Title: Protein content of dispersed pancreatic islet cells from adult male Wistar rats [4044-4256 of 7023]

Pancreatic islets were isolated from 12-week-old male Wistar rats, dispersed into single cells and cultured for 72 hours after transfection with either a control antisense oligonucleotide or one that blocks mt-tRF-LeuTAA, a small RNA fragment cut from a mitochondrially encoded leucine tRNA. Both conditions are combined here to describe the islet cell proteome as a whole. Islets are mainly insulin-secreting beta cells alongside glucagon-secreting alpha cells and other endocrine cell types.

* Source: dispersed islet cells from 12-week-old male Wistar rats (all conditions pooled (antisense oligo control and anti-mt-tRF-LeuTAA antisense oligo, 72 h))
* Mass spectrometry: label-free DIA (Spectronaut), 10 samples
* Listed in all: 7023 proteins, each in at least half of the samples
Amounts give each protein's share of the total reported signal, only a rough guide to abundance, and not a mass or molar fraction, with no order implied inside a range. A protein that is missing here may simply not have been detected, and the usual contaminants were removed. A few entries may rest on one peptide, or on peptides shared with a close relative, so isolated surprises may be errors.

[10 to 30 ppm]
* Alpha-1-macroglobulin (A1m)
* Protein AATF (Aatf)
* Abhydrolase domain-containing 11 (Abhd11)
* Long-chain-fatty-acid--CoA ligase 6 (Acsl6)
* Proteasomal ubiquitin receptor ADRM1 (Adrm1)
* ArfGAP with FG repeats 2 (Agfg2)
* ALG1, chitobiosyldiphosphodolichol beta-mannosyltransferase (Alg1)
* Anaphase-promoting complex subunit 5 (Anapc5)
* RBR-type E3 ubiquitin transferase (Ankib1)
* AP complex subunit sigma (Ap1s1)
* Apolipoprotein B-100 (Apob)
* Rho GTPase-activating protein 12 (Arhgap12)
* Rho GTPase-activating protein 32 (Arhgap32)
* Rho/Rac guanine nucleotide exchange factor 18 (Arhgef18)
* RBR-type E3 ubiquitin transferase (Arih2)
* LisH domain-containing protein ARMC9 (Armc9)
* Beta-secretase 1 (Bace1)
* Bcl-2-like protein 1 (Bcl2l1)
* Bromodomain-containing protein 2 (Brd2)
* Complement component C9 (C9)
* Voltage-dependent L-type calcium channel subunit beta-2 (Cacnb2)
* Extracellular calcium-sensing receptor (Casr)
* Coiled-coil domain-containing protein 127 (Ccdc127)
* Coiled-coil domain-containing 88B (Ccdc88b)
* CCM2 scaffold protein (Ccm2)
* Cell cycle progression 1 (Ccpg1)
* CD82 antigen (Cd82)
* Centrosomal protein 192 (Cep192)
* Centrin 2 (Cetn2)
* H(+)/Cl(-) exchange transporter 5 (Clcn5)
* CCR4-NOT transcription complex, subunit 2 (Cnot2)
* Cytochrome c oxidase assembly factor 7 (Coa7)
* Collagen type XVIII alpha 1 chain (Col18a1)
* COMM domain-containing 6 (Commd6)
* Coronin-1A (Coro1a)
* COX15 homolog, cytochrome c oxidase assembly protein (Yeast), isoform CRA_a (Cox15)
* Cytoplasmic FMR1-interacting protein 2 (Cyfip2)
* Cysteine-rich and transmembrane domain-containing protein 1 (Cystm1)
* Dephospho-CoA kinase domain-containing protein (Dcakd)
* Dehydrogenase/reductase SDR family member 7B (Dhrs7b)
* DnaJ (Hsp40) homolog, subfamily C, member 9 (Predicted) (Dnajc9)
* DNA (cytosine-5)-methyltransferase (Dnmt1)
* Dr1-associated corepressor (Drap1)
* D-aminoacyl-tRNA deacylase (Dtd1)
* Dual-specificity phosphatase 23 (Dusp23)
* Dymeclin (Dym)
* EGF-containing fibulin extracellular matrix protein 2 (Efemp2)
* Peroxisomal bifunctional enzyme (Ehhadh)
* Elongator complex protein 5 (Elp5)
* Epsin-2 (Epn2)
* Exosome component 6 (Exosc6)
* Ribosomal RNA-processing protein 43 (Exosc8)
* Coagulation factor X (F10)
* Fatty acid-binding protein, adipocyte (Fabp4)
* Fam49b protein (Fam49b)
* Family with sequence similarity 83, member H (Fam83h)
* F-box only protein 3 (Fbxo3)
* F-box only protein 30 (Fbxo30)
* Ribitol-5-phosphate transferase (Fkrp)
* GATA zinc finger domain-containing 2A (Gatad2a)
* Growth/differentiation factor 15 (Gdf15)
* Gid8
* Glutaredoxin-2, mitochondrial (Glrx2)
* Glycerate kinase (Glyctk)
* Coiled-coil domain-containing protein 75 (Gpatch11)
* Glutathione peroxidase 2 (Gpx2)
* Glutathione peroxidase (Gpx8)
* H1.10 linker histone (H1fx)
* Hexose-6-phosphate dehydrogenase (Glucose 1-dehydrogenase) (Predicted), isoform CRA_b (H6pd)
* Intracellular hyaluronan-binding protein 4 (Habp4)
* HCLS1-associated protein X-1 (Hax1)
* Potassium/sodium hyperpolarization-activated cyclic nucleotide-gated channel 4 (Hcn4)
* Haloacid dehalogenase-like hydrolase domain-containing protein 3 (Hdhd3)
* Histone H2B (Hist3h2ba)
* Hepatocyte nuclear factor 1-alpha (Hnf1a)
* Insulin-like growth factor-binding protein 1 (Igfbp1)
* Immunoglobulin superfamily, member 8 (Igsf8)
* Alpha-internexin (Ina)
* Integrator complex subunit 7 (Ints7)
* Integrator complex subunit 9 (Ints9)
* Importin N-terminal domain-containing protein (Ipo8)
* Isochorismatase domain containing 2b (Isoc2b)
* Integrin beta-6 (Itgb6)
* Intelectin 1 (Itln1)
* Kinesin-like protein (Kif12)
* Kinesin-like protein KIF1C (Kif1c)
* Kinesin-like protein (Kif3a)
* Kinesin light chain 3 (Klc3)
* Keratin, type I cytoskeletal 20 (Krt20)
* Laminin subunit beta 1 (Lamb1)
* Laminin subunit beta-2 (Lamb2)
* Neutrophil gelatinase-associated lipocalin (Lcn2)
* Phospholysine phosphohistidine inorganic pyrophosphate phosphatase (Lhpp)
* LIM domain-containing protein 1 (Limd1)
* Integrator complex subunit 1-like (LOC103689975)
* Similar to CG3740-PA (LOC690000)
* Lon protease homolog 2, peroxisomal (Lonp2)
* Large subunit GTPase 1 homolog (Lsg1)
* LYR motif-containing protein 1 (Lyrm1)
* Complex III assembly factor LYRM7 (Lyrm7)
* m-AAA protease-interacting protein 1, mitochondrial (Maip1)
* tRNA (guanine-N(7)-)-methyltransferase (Mettl1)
* U6 small nuclear RNA (adenine-(43)-N(6))-methyltransferase (Mettl16)
* Mitochondrial fission factor (Mff)
* Metabolism of cobalamin-associated A (Mmaa)
* MOB kinase activator 1A (Mob1a)
* MOB kinase activator 2 (Mob2)
* Mitochondrial pyruvate carrier 1 (Mpc1)
* Large ribosomal subunit protein uL10m (Mrpl10)
* Mitochondrial ribosomal protein L18 (Mrpl18)
* 28S ribosomal protein L42, mitochondrial (Mrpl42)
* Mitochondrial ribosomal protein L47 (Mrpl47)
* Small ribosomal subunit protein uS15m (Mrps15)
* Small ribosomal subunit protein mS25 (Mrps25)
* Mitochondrial ribosomal protein S30 (Mrps30)
* Mitochondrial ribosomal protein S35 (Mrps35)
* NADH-ubiquinone oxidoreductase chain 5 (Mt-nd5)
* Microtubule crosslinking factor 1 (Mtcl1)
* Phosphatidylinositol-3,5-bisphosphate 3-phosphatase (Mtmr2)
* RCR-type E3 ubiquitin transferase (Mycbp2)
* NAD kinase 2, mitochondrial (Nadk2)
* N-acylneuraminate-9-phosphatase (Nanp)
* Asparaginyl-tRNA synthetase 2, mitochondrial (Nars2)
* Nuclear receptor co-repressor 2 (Ncor2)
* Negative elongation factor complex member B (Nelfb)
* Negative elongation factor complex member C/D (Nelfcd)
* Negative elongation factor E (Nelfe)
* DCN1-like protein (NEWGENE_1582994)
* Protein Niban 1 (Niban1)
* 60S ribosomal export protein NMD3 (Nmd3)
* Nitric oxide synthase-interacting protein (Nosip)
* Cytosolic Fe-S cluster assembly factor NUBP1 (Nubp1)
* Protein numb homolog (Numb)
* Numb-like protein (Numbl)
* Nucleoporin 37 (Nup37)
* Protein O-GlcNAcase (Oga)
* Ogfr protein (Ogfr)
* Ubiquitinyl hydrolase 1 (Otub2)
* PCI domain-containing 2 (Pcid2)
* Programmed cell death protein 2 (Pdcd2)
* Phosphatidylinositol 4-kinase beta (Pi4kb)
* PIH1 domain-containing protein 1 (Pih1d1)
* Phosphatidylinositol transfer protein, membrane-associated 2 (Pitpnm2)
* Proteasome maturation protein (Pomp)
* Serine/threonine-protein phosphatase 1 regulatory subunit 10 (Ppp1r10)
* Protein phosphatase inhibitor 2 (Ppp1r2)
* Protein phosphatase 4, regulatory subunit 3B (Ppp4r3b)
* Peptidylprolyl isomerase domain and WD repeat containing 1 (Predicted) (Ppwd1)
* Proteasome activator subunit 4 (Psme4)
* Phosphatidylinositol 3,4,5-trisphosphate 3-phosphatase and dual-specificity protein phosphatase PTEN (Pten)
* Protein tyrosine kinase 7 (Ptk7)
* Receptor-type tyrosine-protein phosphatase alpha (Ptpra)
* Pseudouridylate synthase 1 homolog (Pus1)
* Ras-related protein Rab-28 (Rab28)
* UV excision repair protein RAD23 (Rad23a)
* RNA-binding motif protein 27 (Rbm27)
* Similar to Myosin light chain 1 slow a (Predicted) (RGD1560334_predicted)
* Ribosomal oxygenase 1 (Riox1)
* Ribosomal oxygenase 2 (Riox2)
* Ribulose-phosphate 3-epimerase (Rpe)
* Ribonucleotide reductase M2 B (TP53 inducible) (Predicted) (Rrm2b)
* Ribosomal RNA-processing 7 homolog A (Rrp7a)
* RT1 class I, locus1 (RT1-CE1)
* Rano class II histocompatibility antigen, D-1 beta chain (RT1-Db1)
* Reticulon-1 (Rtn1)
* Sterile alpha motif domain-containing 4B (Samd4b)
* SAP30 binding protein (Predicted), isoform CRA_a (Sap30bp)
* SR-related and CTD-associated factor 8 (Scaf8)
* Secretory carrier-associated membrane protein (Scamp2)
* Splicing factor 3B subunit 4 (Sf3b4)
* SHC-transforming protein 3 (Shc3)
* Carbohydrate kinase-like, isoform CRA_b (Shpk)
* SLAIN motif family, member 2 (Slain2)
* Solute carrier family 35, member D3 (Slc35d3)
* SWI/SNF-related, matrix-associated, actin-dependent regulator of chromatin, subfamily c, member 1 (Smarcc1)
* Structural maintenance of chromosomes flexible hinge domain-containing 1 (Smchd1)
* Survival of motor neuron-related-splicing factor 30 (Smndc1)
* RCG28719 (Snx7)
* Secreted phosphoprotein 24 (Spp2)
* Polyprenal reductase (Srd5a3)
* Splicing regulatory glutamine/lysine-rich protein 1 (Srek1)
* Synapsin-1 (Syn1)
* THUMP domain containing 1 (Thumpd1)
* Mitochondrial import inner membrane translocase subunit Tim23 (Timm23)
* Transmembrane protein 201 (Tmem201)
* Tmem222 protein (Tmem222)
* RCG50292, isoform CRA_a (Tmem59)
* TMEM9 domain family, member B (Tmem9b)
* Thiamine pyrophosphokinase (Tpk1)
* Tumor necrosis factor receptor type 1-associated DEATH domain protein (Tradd)
* TP53 regulated inhibitor of apoptosis 1 (Triap1)
* Tripartite motif-containing 33 (Trim33)
* tRNA (adenine(58)-N(1))-methyltransferase non-catalytic subunit TRM6 (Trmt6)
* Mitochondrial tRNA-specific 2-thiouridylase 1 (Trmu)
* Tetraspanin (Tspan7)
* Thiosulfate sulfurtransferase (Tst)
* Alpha tocopherol transfer protein-like (Ttpal)
* Thioredoxin domain-containing protein 15 (Txndc15)
* Ubiquitin-conjugating enzyme E2 B (Ube2b)
* NEDD8-conjugating enzyme UBE2F (Ube2f)
* Ubiquitin-conjugating enzyme E2 G1 (Ube2g1)
* Ube2g2 protein (Ube2g2)
* Cytochrome b-c1 complex subunit 10 (Uqcr11)
* UTP20 small subunit processome component (Utp20)
* Vacuolar protein-sorting-associated protein 36 (Vps36)
* VPS37C subunit of ESCRT-I (Vps37c)
* WAPL cohesin release factor (Wapl)
* WD repeat and FYVE domain-containing 3 (Wdfy3)
* YTH N(6)-methyladenosine RNA-binding protein 1 (Ythdf1)
* Zinc finger CCCH type-containing 13 (Zc3h13)
* Palmitoyltransferase ZDHHC17 (Zdhhc17)
* Zinc finger protein 512 (Zfp512)
* Retinoic acid induced 17 (Predicted) (Zmiz1)